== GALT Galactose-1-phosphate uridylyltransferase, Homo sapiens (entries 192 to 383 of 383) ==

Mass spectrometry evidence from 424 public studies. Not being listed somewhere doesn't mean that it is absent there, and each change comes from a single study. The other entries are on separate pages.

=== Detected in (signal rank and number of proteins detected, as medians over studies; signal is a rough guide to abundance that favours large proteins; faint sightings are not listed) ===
• pericytes (Homo sapiens with Severe acute respiratory syndrome coronavirus 2): no. 3900 of 6500 (1 study)
• K562 cells: no. 4000 of 6700 (2 studies, 3100 to 4900)
• hESC-derived organoids: no. 4200 of 7200 (1 study)
• aortic endothelial cells: no. 4600 of 8600 (1 study)
• LS180 cells: no. 5100 of 11000 (1 study)
• SW480 cells: no. 4600 of 8500 (3 studies, 3500 to 5100)
• kidney endothelial cells: no. 4600 of 8500 (1 study)
• A549 cells: no. 4300 of 7500 (12 studies, middle half 3700 to 4800)
• pericytes (Homo sapiens with Human immunodeficiency virus 1 with Severe acute respiratory syndrome coronavirus 2): no. 4000 of 6500 (1 study)
• NCI-H929 cells: no. 4600 of 8500 (1 study)
• SH-SY5Y cells: no. 4800 of 9400 (5 studies, 4300 to 6400)
• retinal pigment epithelium: no. 4200 of 7100 (1 study)
• tumor: no. 4000 of 6200 (1 study)
• HMC3 cells: no. 4500 of 8200 (1 study)
• lung tumor: no. 3900 of 5900 (2 studies, 3000 to 4700)
• RS4;11 cells: no. 3800 of 5800 (1 study)
• PANC-1 cells: no. 4500 of 7800 (3 studies, 4000 to 4700)
• D283 Med cells: no. 4900 of 9600 (1 study)
• mesenchymal stem cells: no. 4000 of 6300 (1 study)
• Mono-Mac-6 cells: no. 3900 of 6000 (1 study)
• lymphoma cell lines: no. 4800 of 9100 (1 study)
• NB1 cells: no. 4600 of 8300 (2 studies, 3700 to 5500)
• SEM cells: no. 4600 of 8100 (1 study)
• Hs 578T cells: no. 3800 of 5500 (1 study)
• HUVEC: no. 4800 of 8900 (2 studies, 4400 to 5200)
• ME-1 cells: no. 3900 of 5800 (1 study)
• brain endothelial cells: no. 4700 of 8500 (1 study)
• KG-1a cells: no. 4000 of 6000 (1 study)
• cardiac endothelial cells: no. 4700 of 8400 (1 study)
• iPSC-derived neuronal cells: no. 4500 of 7600 (1 study)
• Huh7 cells (Homo sapiens with MERS coronavirus): no. 4300 of 6900 (1 study)
• MM6 cells: no. 4000 of 5900 (1 study)
• LNCaP AI cells: no. 4300 of 6700 (1 study)
• cancer cell lines: no. 4400 of 6900 (2 studies, 4300 to 4400)
• HMy2.C1R cells: no. 4600 of 7700 (1 study)
• Jurkat cells: no. 4600 of 7500 (5 studies, 4200 to 6200)
• MOLT-4 cells: no. 4100 of 6100 (1 study)
• HEK293T cells: no. 4700 of 8000 (6 studies, 4000 to 6300)
• embryonic stem cells: no. 5100 of 9300 (2 studies, 4100 to 6100)
• QBI-293 cells: no. 4400 of 7000 (1 study)
• AsPC-1 cells: no. 4400 of 6700 (1 study)
• THP-1 macrophages (Homo sapiens with Vaccinia virus): no. 4500 of 7200 (1 study)
• NCI-H660 cells: no. 5200 of 9500 (1 study)
• HT-29 cells: no. 5200 of 9400 (2 studies, 5100 to 5400)
• SW1463 cells: no. 5000 of 8600 (1 study)
• Calu-3 cells (Homo sapiens with Severe acute respiratory syndrome coronavirus 2): no. 4700 of 7500 (2 studies, 4400 to 5000)
• SKM-1 cells: no. 4200 of 6000 (1 study)
• HEK293 cells: no. 4900 of 8200 (9 studies, middle half 4700 to 5300)
• SNU-C5 cells (Homo sapiens with Escherichia coli): no. 5200 of 9100 (1 study)
• SK-N-BE(2) cells: no. 4700 of 7600 (1 study)
• pancreatic tumor: no. 4900 of 8200 (2 studies, 4700 to 5200)
• MCF7 and T47D cells: no. 4700 of 7400 (1 study)
• SNU-C5 cells: no. 4900 of 8000 (1 study)
• IMR-90 cells: no. 4700 of 7500 (1 study)
• Huh7 cells (Homo sapiens with SARS coronavirus): no. 4400 of 6500 (1 study)
• DLD-1 cells: no. 5400 of 9300 (2 studies, 4100 to 6600)
• dermal microvascular endothelial cells: no. 4500 of 6500 (1 study)
• hTERT RPE-1 cells: no. 4900 of 7800 (2 studies, 4400 to 5500)
• MCF-7 cells: no. 4600 of 6700 (2 studies, 3600 to 5500)
• LP-1 cells: no. 5000 of 8100 (1 study)
• iPSC-derived neurons: no. 5100 of 8100 (3 studies, 4000 to 5400)
• BT-549 cells: no. 4800 of 7200 (2 studies, 4500 to 5100)
• GP2d cells: no. 4600 of 6700 (1 study)
• embryoid bodies: no. 5500 of 9500 (1 study)
• SW620 cells: no. 4700 of 6800 (1 study)
• BE(2)-C cells: no. 4900 of 7400 (1 study)
• prostate cancer cells: no. 5700 of 9600 (1 study)
• JJN-3 cells: no. 5400 of 8400 (1 study)
• MCF10A cells: no. 5000 of 7400 (3 studies, 4600 to 5600)
• GAMG cells: no. 5000 of 7400 (1 study)
• TT cells: no. 5300 of 8100 (1 study)
• LM2 cells: no. 5000 of 7400 (1 study)
• prefrontal cortex: no. 5400 of 8500 (1 study)
• induced neurons: no. 5100 of 7600 (1 study)
• KBM-7 cells: no. 5100 of 7500 (1 study)
• NALM-6 cells: no. 5400 of 8100 (1 study)
• A375 cells: no. 5500 of 8600 (2 studies, 4800 to 6300)
• HCT116 cells: no. 5700 of 8800 (4 studies, 4000 to 6200)
• iPSC-derived astrocytes (Homo sapiens with JC polyomavirus): no. 5300 of 7600 (1 study)
• induced pluripotent stem cells: no. 5400 of 7900 (4 studies, 4000 to 5600)
• BT-20 cells: no. 5500 of 8100 (1 study)
• kidney tubular epithelial cells: no. 5900 of 9200 (1 study)
• trophectoderm-like cells: no. 5700 of 8600 (1 study)
• HaCaT cells: no. 5900 of 9000 (2 studies, 5300 to 6400)
• PSN1 cells: no. 5800 of 8900 (1 study)
• iPSC-derived dopaminergic neurons: no. 5900 of 8800 (1 study)
• foreskin fibroblasts: no. 6100 of 9000 (1 study)

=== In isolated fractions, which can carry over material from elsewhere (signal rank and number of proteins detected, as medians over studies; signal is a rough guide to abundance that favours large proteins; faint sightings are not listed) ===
• blood serum, depleted of abundant proteins: no. 180 of 1200 (1 study)
• foreskin fibroblasts, cytoplasm: no. 1400 of 5900 (1 study)
• LS1034 cells, culture medium: no. 1500 of 5700 (1 study)

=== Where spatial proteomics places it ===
• cytosol: U2OS cells, HEK293 cells, SGBS adipocytes, SGBS preadipocytes, THP-1 cells, iPSC-CMs, CFBE41o- cells

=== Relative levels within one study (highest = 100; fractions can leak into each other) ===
• pleura cancer cell lines 100, prostate cancer cell lines 89, haematopoietic and lymphoid cancer cell lines 86, large intestine cancer cell lines 69, down to central nervous system cancer cell lines 39
• HCC1187 cells 100, HCC1569 cells 89, SK-BR-3 cells 86, HCC70 cells 80, down to LCC2 cells 45
• hepatocytes 100, Kupffer cells 9, liver sinusoidal endothelial cells 3
• embryoid bodies 100, foreskin fibroblasts 41, embryonic stem cells 34
• TALL-104 cells 100, PEER cells 83, Kasumi-10 cells 78, COG-LL-355h cells 77, down to MHH-CALL-3 cells 33
• PLC/PRF/5 cells 100, Huh7 cells 78, HuH-1 cells 73, Hep3B cells 48, down to HLF cells 10
• PLC/PRF/5 cells 100, Huh7 cells 78, HuH-1 cells 73, Hep3B cells 48, down to PH5CH-LTm cells 5
• KURAMOCHI cells 100, SK-OV-3 cells 86, OVSAHO cells 52, NIH:OVCAR-3 cells 36, down to A2780 cells 28
• fractions of neural stem cells: cytosol 100, whole 95, nucleus 22
• NOMO-1 cells 100, K562 cells 19, MOLM-16 cells 15

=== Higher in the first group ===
• SARS-CoV-2 infection (24 h) vs mock — human Calu-3 cells — 1.6x (n=3)
• Torin vs DMSO — cultured human cells (FamC set) — 1.5x (n=4)
• rosiglitazone vs solvent control — adipocytes differentiated in culture from stromal vascular fraction cells of human subcutaneous adipose tissue — 1.5x (n=7)
• embryoid body differentiation vs undifferentiated stem cells — embryoid bodies differentiated from human H9 embryonic stem cells vs human H9 embryonic stem cells — 1.4x (n=3)
• embryoid body differentiation vs undifferentiated stem cells — embryoid bodies differentiated from human HS980 embryonic stem cells vs human HS980 embryonic stem cells — 2.8x (n=3)
• MG132 vs DMSO in complete medium — human HEK293T cells — 1.7x (n=4)
• MG132 vs DMSO in cysteine-free medium — human HEK293T cells — 1.8x (n=4)
• elafibranor (5x Cmax, 7 days) vs DMSO vehicle — 3D spheroids of primary human hepatocytes — 2.3x (n=5)
• PHD2 and GSTP1 double knockout vs control — human HT29 colorectal cancer cells — 1.6x (n=3)
• day 7 vs day 0 of differentiation — human imBMEP-A immortalized bone marrow erythroid progenitor cells — 2.3x (n=8)
• day 2 vs day 0 of neuronal differentiation — H9 human embryonic stem cells differentiating into induced neurons by NGN2 induction — 1.8x (n=2)
• day 4 vs day 0 of neuronal differentiation — H9 human embryonic stem cells differentiating into induced neurons by NGN2 induction — 1.4x (n=2)
• day 7 of neuronal induction vs undifferentiated iPSCs — human iPSC-derived cells carrying doxycycline-inducible NGN2, cultured feeder-free — 1.6x (n=3)
• day 60 vs day 5 of maturation, wild type — human iPSC-derived cardiomyocytes — 5.8x (n=3)
• day 17 of differentiation vs day 0 — human induced pluripotent stem cells differentiated into keratinocytes in culture — 1.9x (n=5)
• day 10 of neuronal differentiation vs undifferentiated iPSCs — human KOLF2.1J iPSCs differentiated into neurons in culture — 1.6x (n=5)
• day 14 of neuronal differentiation vs undifferentiated iPSCs — human KOLF2.1J iPSCs differentiated into neurons in culture — 1.5x (n=5)
• day 13 of differentiation vs day 0 iPSCs — human Ff-I01 iPSCs differentiated into hepatocyte-like cells in 2D culture — 1.3x (n=3)
• day 17 of differentiation vs day 0 iPSCs — human Ff-I01 iPSCs differentiated into hepatocyte-like cells in 2D culture — 2.5x (n=2)
• day 21 of differentiation vs day 0 iPSCs — human Ff-I01 iPSCs differentiated into hepatocyte-like cells in 2D culture — 6.3x (n=3)
• LNCaP prostate cancer cells vs benign RWPE-1 cells, both in MEM — human LNCaP prostate cancer cells vs human RWPE-1 benign prostate epithelial cells — 2.2x (n=3)
• formalin-fixed paraffin-embedded vs fresh frozen preservation — WHO grade I meningioma tumour tissue from patients — 1.6x (n=8)
• 100 nM crenolanib vs DMSO control — extracellular vesicles secreted by human MOLM-14 acute myeloid leukemia cells — 1.4x (n=3)
• 10 nM crenolanib plus 50 nM HPI-1 vs DMSO control — extracellular vesicles secreted by human MOLM-14 acute myeloid leukemia cells — 1.4x (n=3)
• DOT1L inhibitor plus EZH2 inhibitor vs DMSO — human OCI-Ly8 diffuse large B cell lymphoma cells — 2x (n=4)
• RMC-7977 (168 h) vs DMSO — human PANC-1 pancreatic cancer cells — 1.6x (n=3)
• day 59 duct-like organoids vs day 13 pancreatic progenitors — pancreatic cells differentiated in vitro from human embryonic stem cell line HUES8 — 2.3x (n=3)
• palbociclib alone (enlarged) vs palbociclib plus Torin1 for 6 days — human RPE1 cells arrested in G1 with palbociclib — 1.5x (n=3)
• rosiglitazone vs DMSO (8 days) — in vitro differentiated human SGBS adipocytes — 1.7x (n=3)
• IFNγ priming vs no priming, both infected with EPEC-1 for 2 h — human SNU-C5 colorectal cancer cells — 1.4x (n=2)

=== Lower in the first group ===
• EBV infection (2 days) vs uninfected — primary B cells isolated from human peripheral blood and cultured — 1.9x (n=3)
• EBV infection (4 days) vs uninfected — primary B cells isolated from human peripheral blood and cultured — 3.6x (n=3)
• EBV infection (7 days) vs uninfected — primary B cells isolated from human peripheral blood and cultured — 4.9x (n=3)
• EBV infection (14 days) vs uninfected — primary B cells isolated from human peripheral blood and cultured — 5.4x (n=3)
• EBV infection (28 days) vs uninfected — primary B cells isolated from human peripheral blood and cultured — 6.7x (n=3)
• primary colorectal cancer tumour vs normal colon tissue — formalin-fixed paraffin-embedded tissue from colorectal cancer patients — 1.8x (n=16)
• colorectal cancer tumor vs adjacent normal tissue — colon tissue from colorectal cancer patients — 1.5x (n=45)
• colorectal cancer vs adenoma — colorectal carcinoma tissue vs colorectal adenoma tissue — 1.8x (n=30)
• BRG1 knockout after 8 months vs early time point — human HCT116 colorectal cancer cells — 1.6x (n=2)
• CB093 (24 h) vs DMSO — human HCT-116 colon cancer cells — 1.6x (n=4)
• indisulam (24 h) vs DMSO — human HCT116 cells — 2.1x (n=6)
• MFN2-FLAG re-expression vs MFN2 knockout — human HEK293 cells — 1.5x (n=5)
• chronic heat stress 39 °C for 1 day vs 37 °C, wild type — human HEK293T cells — 1.7x (n=3)
• chronic heat stress 39 °C for 4 days vs 37 °C, wild type — human HEK293T cells — 2.5x (n=3)
• chronic heat stress 39 °C for 4 days vs 37 °C, Hsp90α knockout — human HEK293T cells — 1.6x (n=3)
• HNF4A DNA-binding domain deletion vs wild type, at day 9 — hepatic progenitor cells (day 9 of differentiation) derived from human embryonic stem cells — 2.6x (n=4)
• HNF4A DNA-binding domain deletion vs wild type, at day 16 — immature hepatocytes (day 16 of differentiation) derived from human embryonic stem cells — 3.2x (n=4)
• serum-free substitute vs fetal bovine serum at seeding, 1 week culture — 3D spheroids of primary human hepatocytes — 1.5x (n=4)
• narciclasine (24 h) vs DMSO — human HMC3 microglial cells — 3.3x (n=3)
• Torin2 (24 h) vs DMSO — human HMC3 microglial cells — 1.9x (n=3)
• day 12 vs day 0 of neuronal differentiation — H9 human embryonic stem cells differentiating into induced neurons by NGN2 induction — 1.4x (n=2)
• iPSC 201B7 vs parental dermal fibroblasts — human induced pluripotent stem cells 201B7 vs human dermal fibroblasts HDF1388 in culture — 1.6x (n=3)
• day 4 of differentiation vs day 0 iPSCs — human Ff-I01 iPSCs differentiated into hepatocyte-like cells in 2D culture — 1.6x (n=2)
• day 7 of differentiation vs day 0 iPSCs — human Ff-I01 iPSCs differentiated into hepatocyte-like cells in 2D culture — 3x (n=3)
• day 9 of differentiation vs day 0 iPSCs — human Ff-I01 iPSCs differentiated into hepatocyte-like cells in 2D culture — 2.6x (n=3)
• day 11 of differentiation vs day 0 iPSCs — human Ff-I01 iPSCs differentiated into hepatocyte-like cells in 2D culture — 1.6x (n=3)
• activation for 6 h vs unstimulated — human Jurkat T cells — 1.6x (n=3)
• activation for 18 h vs unstimulated — human Jurkat T cells — 1.5x (n=3)
• chronic BRAF-inhibitor resistant vs parental, both DMSO-treated — human K029A melanoma cells — 1.7x (n=3)
• hepatocellular carcinoma tumor vs adjacent non-tumor tissue — liver tissue from patients with hepatocellular carcinoma — 3.5x (n=124)
• hepatocellular carcinoma tumor vs matched adjacent non-tumor tissue — liver tissue of hepatocellular carcinoma patients — 2.6x (n=8)
• lymphocyte-rich hepatocellular carcinoma vs adjacent normal tissue — formalin-fixed paraffin-embedded liver tissue from patients with hepatocellular carcinoma — 1.7x (n=13)
• hepatocellular carcinoma tumor vs adjacent non-tumorous liver — immune cell-depleted cell pellets (tumor, hepatocyte and stromal cells) from liver tissue of patients with hepatocellular carcinoma — 2.5x (n=29)
• severe alcohol-related hepatitis vs healthy liver — RIPA-soluble protein fraction of human liver tissue — 3.3x (n=11)
• alcohol-related cirrhosis vs healthy liver — RIPA-soluble protein fraction of human liver tissue — 1.6x (n=11)
• severe alcohol-related hepatitis vs alcohol-related cirrhosis — RIPA-soluble protein fraction of human liver tissue — 2x (n=12)
• co-culture with MDA-MB-231 cells (24 h, Transwell) vs culture alone — human MCF7 breast cancer cells — 1.3x (n=3)
• tamoxifen-resistant (TAMR) vs parental, both serum-starved and unstimulated — human MCF7 breast cancer cells — 1.8x (n=3)
• long-term estrogen-deprived (LTED) cells in their own estrogen-free medium vs parental cells in normal medium — human MCF7 breast cancer cells — 1.7x (n=3)
• long-term estrogen deprivation vs parental regular medium — human MCF7 breast cancer cells — 2.4x (n=3)
• IGF1 supplementation vs none, day 5 of differentiation — primary human myotubes differentiated in culture from skeletal muscle myoblasts in serum-free medium — 1.7x (n=4)
• day 10 vs day 1 of differentiation, with IGF1 — primary human myotubes differentiated in culture from skeletal muscle myoblasts in serum-free medium — 1.9x (n=4)
• pancreatic ductal adenocarcinoma vs normal — formalin-fixed paraffin-embedded pancreas tissue from people — 2x (n=9)
• PC3 prostate cancer cells vs benign RWPE-1 cells, both in MEM — human PC3 prostate cancer cells vs human RWPE-1 benign prostate epithelial cells — 1.8x (n=3)
• JNJ-64619178 plus indisulam (96 h) vs DMSO — human PSN1 pancreatic cancer cells — 2.7x (n=8)
• 48 h after enzymatic dissociation vs undissociated monolayer — human induced pluripotent stem cell-derived retinal pigment epithelium monolayers — 1.3x (n=3)
• chronic vs acute stimulation at day 8 — in vitro stimulated primary human T cells — 5.7x (n=3)
• TBXT-inhibiting DARPin D4 vs control DARPin E3_5, both with non-targeting sgRNA — human UM-Chor1 chordoma cells expressing Cas9 — 1.9x (n=3)

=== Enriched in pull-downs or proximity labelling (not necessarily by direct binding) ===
• TRF2 ChIP vs IgG ChIP — anti-telomere-factor ChIP pull-downs of crosslinked chromatin from human U2OS cells — quantified only in TRF2 ChIP (n=4)

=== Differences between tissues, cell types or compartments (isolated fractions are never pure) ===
• nucleus vs cytosol, resting cells — Homo sapiens CD4+ T cells — 3.9x lower (n=3)
• membrane/organelle fraction vs cytosol, resting cells — Homo sapiens CD4+ T cells — 3x lower (n=3)
• HepG2 cells vs PH5CH hepatocytes — Homo sapiens — 3.8x higher (n=3)
• KURAMOCHI vs OVSAHO cells — Homo sapiens — 1.9x higher (n=6)
• KURAMOCHI vs NIHOVCAR3 cells — Homo sapiens — 2.5x higher (n=6)
• KURAMOCHI vs CAOV3 cells — Homo sapiens — 2.1x higher (n=6)
• liver sinusoidal endothelial cells vs hepatocytes — Homo sapiens — 34x lower (n=3)
• nucleus vs whole cell input — human neural stem cells — 3.8x lower (n=4)
• nucleus vs cytosol — human neural stem cells — 4.3x lower (n=4)
• islets vs exocrine tissue, non-pregnant — Homo sapiens — 1.7x lower (n=6)
• fibroblast-like synoviocytes vs mesenchymal stromal cells — Homo sapiens — 2.4x higher (n=5)
• whole adipose tissue vs stromal vascular fraction — Homo sapiens — 1.6x higher (n=7)